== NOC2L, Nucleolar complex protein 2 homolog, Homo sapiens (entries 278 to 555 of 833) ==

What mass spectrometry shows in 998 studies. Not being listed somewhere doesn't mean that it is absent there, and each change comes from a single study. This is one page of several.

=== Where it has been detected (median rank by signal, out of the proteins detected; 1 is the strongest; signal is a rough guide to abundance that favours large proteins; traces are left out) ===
OVCAR-8 cells [#1800 of 6300 (2 studies)]
OCI cells [#1200 of 2900 (1 study)]
diffuse intrinsic pontine glioma cells [#1100 of 2600 (1 study)]
induced neurons [#1800 of 6700 (4 studies, 1200 to 2400)]
NCI-H1975 cells [#1700 of 5500 (2 studies, 1500 to 1800)]
ACHN cells [#1300 of 3400 (1 study)]
U-87 MG cells [#2000 of 7400 (3 studies, 1200 to 2200)]
HSMM-C3 cells [#1500 of 4100 (1 study)]
HCCLM3 cells [#1700 of 5800 (1 study)]
ARPE-19 cells [#1900 of 6600 (2 studies, 1500 to 2200)]
C1R cells [#1100 of 2200 (1 study)]
JJN-3 cells [#2100 of 8400 (1 study)]
fibroblasts [#1900 of 7000 (4 studies, 940 to 2600)]
endothelial colony forming cells [#2100 of 8300 (1 study)]
CD4+ CAR-T cells [#1600 of 5100 (1 study)]
HBLAK cells [#1100 of 2400 (1 study)]
H441 cells [#2000 of 7600 (3 studies, 1100 to 2600)]
urothelial cells (Homo sapiens with BK polyomavirus) [#2000 of 7500 (1 study)]
A1847 cells [#1500 of 4400 (1 study)]
HepaRG cells [#1100 of 2200 (1 study)]
MNT-1 cells [#1800 of 5800 (2 studies, 1600 to 2000)]
Panc 10.05 cells [#1700 of 5500 (1 study)]
LNCaP cells [#1800 of 6000 (7 studies, 1500 to 2200)]
dermal microvascular endothelial cells [#1900 of 6700 (2 studies, 1800 to 2000)]
Jurkat cells [#1900 of 6300 (16 studies, middle half 1500 to 2100)]
MM.1S cells [#1800 of 5600 (8 studies, middle half 970 to 2000)]
urothelial cells [#2000 of 7500 (1 study)]
brain endothelial cells [#2200 of 8500 (1 study)]
MOLT-16 cells [#1400 of 3400 (1 study)]
iPSC-derived astrocytes (Homo sapiens with JC polyomavirus) [#2100 of 7600 (1 study)]
ChiPS4 cells [#1500 of 3900 (1 study)]
T47D cells [#1800 of 5700 (4 studies, 680 to 2000)]
peripheral blood leukemia cells [#1800 of 5600 (3 studies, 1700 to 2000)]
bone marrow plasma cells [#1800 of 5900 (1 study)]
VCaP cells [#1900 of 6300 (2 studies, 1200 to 2600)]
BT-549 cells [#1900 of 5900 (4 studies, 1600 to 2400)]
kidney endothelial cells [#2200 of 8500 (1 study)]
CuFi-5 cells [#1500 of 3700 (1 study)]
BT-474 cells [#1900 of 5800 (4 studies, 1100 to 3200)]
ERα-CALUX cells [#1700 of 4700 (1 study)]
lymphoma cell lines [#2300 of 9100 (1 study)]
OCI-AML3 cells [#1600 of 4300 (3 studies, 1100 to 1900)]
lung endothelial cells [#2300 of 8500 (1 study)]
Caki-2 cells [#1400 of 3300 (1 study)]
renal proximal tubular epithelial cells [#2100 of 7500 (1 study)]
A549 cells (Homo sapiens with Severe acute respiratory syndrome coronavirus 2) [#1600 of 4100 (4 studies, 1400 to 1700)]
CCRF-CEM cells [#1500 of 3600 (1 study)]
triple-negative breast cancer cells [#1200 of 2300 (1 study)]
renal proximal tubular epithelial cells (Homo sapiens with BK polyomavirus) [#2200 of 7500 (1 study)]
HUVEC [#2000 of 6500 (5 studies, 1700 to 2800)]
double-positive cells [#1900 of 5800 (1 study)]
P12-ICHIKAWA cells [#1400 of 3300 (1 study)]
iPSC-derived cardiomyocytes [#1700 of 4900 (4 studies, 930 to 3100)]
HFF-1 cells (Homo sapiens with Human betaherpesvirus 5) [#1800 of 5100 (1 study)]
skeletal muscle [#1800 of 5100 (1 study)]
HepAD38 cells [#1700 of 4400 (1 study)]
cultured adipocytes [#1900 of 6000 (1 study)]
HEL cells [#1900 of 5500 (1 study)]
peripheral blood AML blasts [#1900 of 5500 (1 study)]
Ewing sarcoma cells [#2200 of 7300 (1 study)]
pancreatic stellate cells [#1700 of 4200 (1 study)]
MDA-MB-231 cells [#1700 of 4700 (33 studies, middle half 1300 to 2200)]
enteroids [#2000 of 6300 (1 study)]
hematopoietic stem cells [#1500 of 3500 (1 study)]
HPB-ALL cells [#1500 of 3200 (1 study)]
iPSC-derived cardioids [#1700 of 4600 (1 study)]
hepatic stellate cells [#2100 of 6400 (1 study)]
endothelial cells [#1700 of 4300 (1 study)]
HFFF-TERT fibroblasts [#2100 of 6900 (2 studies, 1800 to 2500)]
valve interstitial cells [#2300 of 7600 (1 study)]
HFFF-TERT fibroblasts (Homo sapiens with Vaccinia virus) [#2200 of 6900 (2 studies, 1800 to 2500)]
Huh7 xenograft tumor (Homo sapiens with Mus musculus) [#1700 of 4400 (1 study)]
breast [#2000 of 5900 (1 study)]
AMO-1 cells [#1600 of 3900 (2 studies, 800 to 2500)]
AsPC-1 cells [#1900 of 5300 (2 studies, 1700 to 2200)]
aortic smooth muscle cells [#1900 of 5300 (1 study)]
RPE1 cells [#1600 of 3800 (4 studies, 850 to 2200)]
iPSC-derived astrocytes [#2200 of 6800 (4 studies, 840 to 3400)]
naive T cells [#1900 of 5400 (1 study)]
trophoblast stem cells [#1900 of 5200 (2 studies)]
mobilized peripheral blood CD34+ cells [#2400 of 8300 (1 study)]
T cells [#1700 of 4000 (5 studies, 1200 to 2900)]
SK-BR-3 cells [#2000 of 5600 (3 studies, 880 to 3300)]
iPSC-derived myoblasts [#2000 of 5700 (1 study)]
retinal pigment epithelium [#2300 of 7100 (1 study)]
HBEC3-KT cells [#1800 of 4600 (1 study)]
pericytes (Homo sapiens with Severe acute respiratory syndrome coronavirus 2) [#2200 of 6500 (1 study)]
ECRF24 cells [#1500 of 3300 (1 study)]
liver endothelial cells [#2500 of 8400 (1 study)]
iPSC-derived microglia [#2200 of 6700 (2 studies, 1700 to 2700)]
THP-1 cells [#2000 of 5500 (14 studies, middle half 1600 to 2200)]
low-grade serous ovarian carcinoma cell lines [#2000 of 5500 (1 study)]
cerebral organoids [#2200 of 6800 (5 studies, 660 to 3800)]
mammary xenograft tumor (Homo sapiens with Mus musculus) [#2400 of 8100 (1 study)]
neurons [#2100 of 5800 (1 study)]
HPAF-II cells [#1900 of 4900 (1 study)]
EBC-1 cells [#2300 of 7100 (1 study)]
glioblastoma stem cells [#1500 of 2900 (2 studies, 1300 to 1700)]
N/TERT keratinocytes [#1900 of 4700 (1 study)]
pericytes (Homo sapiens with Human immunodeficiency virus 1 with Severe acute respiratory syndrome coronavirus 2) [#2200 of 6500 (1 study)]
CD34+ hematopoietic stem/progenitor cells [#2300 of 7000 (1 study)]
cardiac endothelial cells [#2500 of 8400 (1 study)]
C-28/I2 cells [#1700 of 3800 (1 study)]
keratinocytes [#1800 of 4100 (4 studies, 1400 to 2200)]
synovial membrane [#2300 of 7000 (1 study)]
HSB-2 cells [#1600 of 3300 (1 study)]
SNU-387 cells [#2200 of 6300 (2 studies, 900 to 3500)]
iPSC-derived neural cells [#2500 of 8300 (1 study)]
RD cells (Homo sapiens with Enterovirus A71) [#1400 of 2600 (1 study)]
HFFF2 cells (Homo sapiens with Human betaherpesvirus 5) [#2300 of 6800 (1 study)]
SK-N-SH cells (Homo sapiens with Severe acute respiratory syndrome coronavirus 2) [#1900 of 4600 (1 study)]
T24 cells [#1500 of 3000 (3 studies, 1300 to 1700)]
induced hepatocytes [#2100 of 5900 (1 study)]
Hep3B2.1-7 cells [#2300 of 6600 (1 study)]
brain microvascular endothelial cells [#2000 of 4900 (5 studies, 1600 to 3000)]
blood outgrowth endothelial cells [#2600 of 8300 (1 study)]
BT40 cells [#1900 of 4600 (1 study)]
RMG-1 cells [#1400 of 2500 (1 study)]
U251 cells [#2300 of 6600 (2 studies, 2200 to 2500)]
SW1463 cells [#2700 of 8600 (1 study)]
OMM2.5 cells [#1700 of 3400 (1 study)]
liver spheroids [#2200 of 5900 (1 study)]
WPMY-1 cells [#1600 of 3100 (1 study)]
HSC-6 cells [#1600 of 3200 (1 study)]
induced regulatory T cells [#1700 of 3500 (1 study)]
NCI-H660 cells [#2800 of 9500 (1 study)]
astrocytes (Homo sapiens with Human immunodeficiency virus 1 with Severe acute respiratory syndrome coronavirus 2) [#2200 of 5600 (1 study)]
PEER cells [#1700 of 3400 (1 study)]
NB4 cells [#2000 of 4900 (2 studies, 1500 to 2500)]
C3A cells [#1700 of 3400 (1 study)]
colon organoids [#2500 of 7500 (1 study)]
NCI-H838 cells [#1600 of 3100 (1 study)]
fibroblasts (Homo sapiens with Murine respirovirus) [#2500 of 7300 (1 study)]
BT12 cells [#1400 of 2400 (1 study)]
H1944 cells [#1500 of 2700 (1 study)]
WaGa cells (Homo sapiens with Merkel cell polyomavirus) [#1900 of 4200 (1 study)]
astrocytes (Homo sapiens with Severe acute respiratory syndrome coronavirus 2) [#2200 of 5600 (1 study)]
WM-266-4 cells [#1500 of 2500 (1 study)]
SUIT-2 cells [#1400 of 2300 (2 studies, 1200 to 1700)]
THP-1 macrophages (Homo sapiens with Vaccinia virus) [#2500 of 7200 (1 study)]
MKL-1 cells (Homo sapiens with Merkel cell polyomavirus) [#1900 of 3900 (1 study)]
PL45 cells [#1500 of 2500 (1 study)]
activated CD4+ T cells [#1800 of 3400 (1 study)]
LGG275 astrocytoma cells [#2200 of 5300 (1 study)]
SK-OV-3 cells [#2100 of 4900 (2 studies)]
OKF6/TERT1 cells [#2000 of 4100 (1 study)]
esophagus [#2300 of 5900 (2 studies, 2300 to 2400)]
COR-L24 cells [#2800 of 8500 (1 study)]
peripheral blood mononuclear cells [#2400 of 6100 (4 studies, 1400 to 4500)]
choroid plexus organoids [#2400 of 6300 (1 study)]
GAMG cells [#2600 of 7000 (2 studies, 2100 to 3000)]
aortic endothelial cells [#2400 of 6100 (2 studies, 2200 to 2600)]
nasal mucosa [#1900 of 4000 (1 study)]
451Lu cells [#1900 of 4000 (1 study)]
LOUCY cells [#1900 of 3600 (1 study)]
HFFF-TERT fibroblasts (Homo sapiens with human cytomegalovirus) [#2400 of 5800 (1 study)]
MO3.13 cells [#1500 of 2400 (2 studies, 1100 to 1900)]
CD8+ T cells [#1700 of 2900 (1 study)]
VL-17A cells [#2400 of 6100 (1 study)]
iPSC-derived neurons [#2600 of 6800 (6 studies, 920 to 4000)]
QH cells [#1900 of 3500 (1 study)]
CaOV3 cells [#2200 of 5000 (1 study)]
differentiated neural progenitor cells [#2400 of 5900 (1 study)]
Capan-2 cells [#2200 of 4900 (1 study)]
UPMM3 cells [#1800 of 3200 (1 study)]
LM3 cells [#2300 of 5300 (1 study)]
AML blasts [#2400 of 5800 (2 studies, 2100 to 2700)]
H4 cells [#2300 of 5100 (1 study)]
SCC-25 cells [#1800 of 3300 (1 study)]
cortical organoids [#1900 of 3400 (1 study)]
SeAx cells [#1900 of 3500 (1 study)]
KURAMOCHI cells [#2300 of 5100 (1 study)]
HFF-1 cells [#2200 of 4700 (4 studies, 1500 to 2900)]
granulosa cells [#2200 of 4600 (2 studies, 1600 to 2800)]
skull bone marrow [#2100 of 4300 (1 study)]
DAOY cells [#2500 of 5900 (2 studies, 2300 to 2700)]
AC16 cells [#2600 of 6500 (2 studies, 1300 to 3900)]
lentoid bodies [#3000 of 8700 (1 study)]
pleura [#2400 of 5500 (1 study)]
hepatocytes [#2400 of 5200 (2 studies)]
articular chondrocytes [#2800 of 7200 (1 study)]
astrocytes [#2300 of 4800 (2 studies, 2200 to 2400)]
92-1 cells [#1800 of 2900 (1 study)]
MRC-5 cells [#2300 of 4700 (2 studies, 1500 to 3100)]
epidermis [#1700 of 2600 (1 study)]
oral squamous cell carcinoma [#2200 of 4600 (1 study)]
JSQ-3 cells [#1900 of 3300 (1 study)]
osteoblasts [#2800 of 7100 (1 study)]
HEK293T cells (Homo sapiens with Severe acute respiratory syndrome coronavirus 2) [#2400 of 5200 (1 study)]
BJ-5ta cells [#2700 of 6400 (1 study)]
leukemic stem/progenitor cells [#2900 of 7800 (1 study)]
H226 cells [#1900 of 3100 (1 study)]
memory T cells [#2500 of 5500 (1 study)]
lung tumor [#2700 of 6600 (3 studies, 2200 to 3300)]
ovarian carcinoma [#2200 of 4400 (1 study)]
myospheres [#1700 of 2500 (1 study)]
AC16 cells (Homo sapiens with Severe acute respiratory syndrome coronavirus 2) [#2200 of 4400 (1 study)]
HGEK-16 gingival keratinocytes [#1900 of 3100 (1 study)]
amniotic fluid cells [#1800 of 2700 (1 study)]
pancreatic tumor [#3100 of 8200 (2 studies, 2800 to 3300)]
PNT1A cells [#2500 of 5300 (1 study)]
skin fibroblasts [#2300 of 4500 (5 studies, 1800 to 3100)]
DKFZ-BT40 cells [#2500 of 5600 (1 study)]
lung [#3200 of 8800 (3 studies, 2500 to 3300)]
HGEK-16 gingival keratinocytes (Homo sapiens with Aggregatibacter aphrophilus) [#2000 of 3300 (1 study)]
coronary artery endothelial cells [#2300 of 4800 (1 study)]
chronic lymphocytic leukemia cells [#2100 of 3800 (3 studies, 1400 to 2500)]
bone marrow mesenchymal progenitor cells [#2000 of 3500 (1 study)]
telencephalic organoids [#2600 of 5900 (1 study)]
HPDE cells [#1700 of 2500 (1 study)]
SK-MEL-239 cells [#2300 of 4700 (1 study)]
A431/CCKBR cells [#2000 of 3500 (1 study)]
HFFF2 cells [#2800 of 6700 (1 study)]
KARPAS-45 cells [#2000 of 3400 (1 study)]
CD4+CCR6+ T cells [#2400 of 5000 (1 study)]
patient-derived glioblastoma cells [#2200 of 4100 (1 study)]
CHLA-266 cells [#1800 of 2700 (1 study)]
MD55A3 cells [#3000 of 7700 (1 study)]
THP-1 macrophages [#2600 of 5500 (5 studies, 2000 to 2900)]
TT cells [#3100 of 8100 (1 study)]
kidney cortex [#2100 of 3600 (2 studies, 230 to 3900)]
liver metastasis [#2900 of 7000 (1 study)]
PC-3 and PC-3M cells [#1800 of 2600 (1 study)]
HUVEC-CS cells [#2700 of 5900 (1 study)]
UPMD2 cells [#2000 of 3200 (1 study)]
PeTa cells [#2200 of 3700 (1 study)]
ALL-SIL cells [#2000 of 3300 (1 study)]
colorectal tumor [#3200 of 8000 (2 studies, 3000 to 3400)]
HGEK-16 gingival keratinocytes (Homo sapiens with Aggregatibacter aphrophilus with Aggregatibacter actinomycetemcomitans) [#2100 of 3300 (1 study)]
bronchial epithelial cells [#2600 of 5500 (1 study)]
intracellular in epithelial cells (Pseudomonas aeruginosa with Homo sapiens) [#2300 of 4200 (1 study)]
epidermis of skin equivalent [#2200 of 3700 (1 study)]
skin [#2500 of 5000 (2 studies, 2300 to 2800)]
cholangiocytes [#3100 of 7500 (1 study)]
skeletal muscle myotubes [#2200 of 3600 (1 study)]
epithelial cells [#1900 of 2900 (1 study)]
epidermal keratinocytes [#2100 of 3400 (2 studies, 1900 to 2400)]
brainstem organoids [#2000 of 3000 (1 study)]
kidney tubulointerstitium [#3000 of 6800 (1 study)]
H4 neuroglioma cells [#2200 of 3500 (1 study)]
metastatic pancreatic ductal adenocarcinoma tumor [#3100 of 7000 (1 study)]
thymus [#2100 of 3100 (1 study)]
breast tumor [#2500 of 4600 (3 studies, 2400 to 3600)]
regulatory T cells [#2100 of 3100 (1 study)]
SQ20B cells [#2100 of 3200 (1 study)]
IMR-90 cells [#3300 of 7500 (1 study)]
MRC-5 cells (Homo sapiens with Simian adenovirus Y25 with Severe acute respiratory syndrome coronavirus 2) [#2900 of 5900 (1 study)]
UPMM2 cells [#2100 of 3000 (1 study)]
monocyte-derived macrophages [#2900 of 5700 (3 studies, 1700 to 3300)]
ovarian tumor [#3300 of 7300 (3 studies, 2500 to 3600)]
bronchial epithelial cells (Homo sapiens with Severe acute respiratory syndrome-related coronavirus) [#2800 of 5400 (1 study)]
GSC456 glioblastoma stem cells [#3200 of 7000 (1 study)]
SW480 and SW620 cells [#2400 of 3700 (1 study)]
bronchial epithelial cells (Homo sapiens with Severe acute respiratory syndrome coronavirus 2) [#2900 of 5400 (1 study)]
liver [#2900 of 5400 (6 studies, 330 to 3800)]
SCC61 cells [#2300 of 3300 (1 study)]
KGN cells [#2700 of 4600 (2 studies, 2100 to 3200)]
HGEK-16 gingival keratinocytes (Homo sapiens with Aggregatibacter actinomycetemcomitans) [#2300 of 3300 (1 study)]
lung adenocarcinoma cells [#3400 of 7100 (2 studies, 800 to 5900)]
kidney [#2900 of 5400 (2 studies, 2900 to 3000)]
dermal lymphatic endothelial cells [#2700 of 4600 (1 study)]
RPTEC/TERT1 cells [#2500 of 4000 (1 study)]
intestinal epithelial cell monolayers [#3000 of 5500 (1 study)]
cardiac organoids [#3000 of 5100 (2 studies, 2500 to 3400)]
lung microvascular endothelial cells [#2900 of 4600 (1 study)]
colorectal adenoma [#3400 of 6300 (2 studies, 3000 to 3700)]
microglia [#3600 of 7200 (1 study)]
DKFZ-BT66 cells [#3200 of 5700 (1 study)]
bone marrow mesenchymal stromal cells [#3300 of 5800 (1 study)]
peripheral blood leukocytes [#2700 of 4100 (1 study)]
melanoma [#3700 of 7400 (2 studies, 2900 to 4500)]
organotypic epidermis [#3500 of 6700 (1 study)]
dermal fibroblasts [#3300 of 5900 (5 studies, 1900 to 3900)]
SCC13 cells [#2900 of 4400 (1 study)]
pancreas [#3400 of 6200 (1 study)]
pelvis [#3300 of 5400 (1 study)]
HK-2 cells (Homo sapiens with Severe acute respiratory syndrome coronavirus 2) [#2900 of 4300 (1 study)]
skin organoid epidermis [#3700 of 7100 (1 study)]